# Clpb – Mitochondrial disaggregase, Rattus norvegicus

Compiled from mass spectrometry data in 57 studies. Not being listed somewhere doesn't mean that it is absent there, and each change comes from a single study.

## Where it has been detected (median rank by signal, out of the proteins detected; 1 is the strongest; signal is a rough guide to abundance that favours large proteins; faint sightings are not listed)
* atrial cardiomyocytes	#750 of 4400 (1 study)
* cardiomyocytes	#970 of 5500 (1 study)
* right ventricle	#980 of 5300 (1 study)
* left ventricle	#1100 of 5400 (1 study)
* primitive heart tube	#1300 of 7100 (1 study)
* spinal cord	#1300 of 6200 (3 studies, 680 to 2200)
* heart primordium	#1500 of 7200 (1 study)
* kidney tubules	#1300 of 5900 (1 study)
* left atrium	#1400 of 5600 (1 study)
* heart left ventricle	#1100 of 3300 (4 studies, 860 to 1800)
* right atrium	#1500 of 5700 (1 study)
* heart	#1300 of 4300 (8 studies, middle half 1100 to 1400)
* muscle	#770 of 1400 (1 study)
* heart ventricle	#990 of 2100 (1 study)
* R28 cells	#1400 of 4200 (1 study)
* INS-1 832/13 cells	#1200 of 3200 (1 study)
* glomerulus	#1800 of 6200 (1 study)
* lateral septum	#1600 of 3800 (1 study)
* nucleus accumbens	#2000 of 5900 (2 studies, 1800 to 2100)
* testis	#1400 of 2900 (3 studies, 1400 to 2200)
* liver	#1600 of 3500 (8 studies, middle half 1500 to 2300)
* medial prefrontal cortex	#1800 of 4500 (1 study)
* INS-1 cells	#2000 of 5000 (1 study)
* cortical neurons	#2000 of 4700 (1 study)
* kidney	#2100 of 5100 (5 studies, 1500 to 2300)
* medial amygdala	#2100 of 4500 (1 study)
* cultured neuronal cells	#2500 of 6300 (1 study)
* bone marrow mesenchymal stromal cells	#2600 of 7300 (1 study)
* hippocampus	#2400 of 5600 (5 studies, 1900 to 2700)
* INS-1E cells	#3300 of 10000 (1 study)
* brain	#1900 of 3400 (4 studies, 1600 to 2700)
* frontal cortex	#2600 of 5800 (2 studies, 2400 to 2700)
* Sertoli cells	#2300 of 4400 (1 study)
* spermatocytes	#2400 of 4300 (1 study)
* PC12 cells	#2300 of 3600 (1 study)
* neurointermediate lobe of pituitary	#3400 of 7400 (2 studies, 3300 to 3400)
* cerebellar white matter	#2800 of 4900 (1 study)
* cerebellum molecular layer	#2900 of 5100 (1 study)
* NR8383 cells	#3200 of 6000 (1 study)
* spermatids	#2800 of 4200 (1 study)
* trigeminal ganglion	#3300 of 4800 (1 study)

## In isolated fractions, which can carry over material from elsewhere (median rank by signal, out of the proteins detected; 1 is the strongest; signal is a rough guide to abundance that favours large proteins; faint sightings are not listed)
* right ventricle, mitochondria	#700 of 2500 (1 study)
* INS-1E cells, membranes	#1500 of 9300 (1 study)

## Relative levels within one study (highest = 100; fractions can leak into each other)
* testis 100, kidney 90, skeletal muscle 51, lung 26
* fractions of INS-1E cells: membranes 100, nucleus 39, whole 37, cytoplasm 3

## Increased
* angiotumoroids of primary rat breast tumor cells co-cultured with adipose-derived microvascular fragments in low-attachment culture vs spheroids of rat adipose-derived microvascular fragments grown in low-attachment culture | angiotumoroid (tumor cells plus microvascular fragments) vs microvascular fragment spheroid | 1.6-fold (n=4)

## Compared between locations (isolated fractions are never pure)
* Rattus norvegicus INS-1E cells | cytoplasm vs total lysate | 17-fold lower (n=3)
* Rattus norvegicus INS-1E cells | membrane fraction vs total lysate | 2.2-fold higher (n=3)
* Rattus norvegicus | kidney vs lung | 4.4-fold higher (n=8, technical repeats)
* heart tissue of rats | left atrium vs left ventricle | 1.6-fold lower (n=3)
* Rattus norvegicus | lung vs kidney | 3.7-fold lower (n=4)
* Rattus norvegicus | skeletal muscle vs liver, both fresh frozen | 5.9-fold higher (n=4)
* heart tissue of rats | right atrium vs right ventricle | 1.8-fold lower (n=3)
* Rattus norvegicus | leg muscle vs kidney | 1.6-fold lower (n=4)
* Rattus norvegicus | testis vs liver, both fresh frozen | 2.6-fold higher (n=4)